Carboxypeptidase (ctsa-4.2) in Caenorhabditis elegans

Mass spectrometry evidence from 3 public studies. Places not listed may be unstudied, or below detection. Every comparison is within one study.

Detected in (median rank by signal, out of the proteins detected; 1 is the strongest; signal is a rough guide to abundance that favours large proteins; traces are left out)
intestine  #900 of 1800 (1 study)
whole animal  #3900 of 6000 (1 study)

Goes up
vhl-1(ok161) mutant vs wild type, in young adult Caenorhabditis elegans worms: 2.7× (n=3)

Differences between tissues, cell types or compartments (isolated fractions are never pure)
gonad vs intestine, tissue pooled from five worms, in Caenorhabditis elegans: quantified only in intestine, 5 worms (n=4)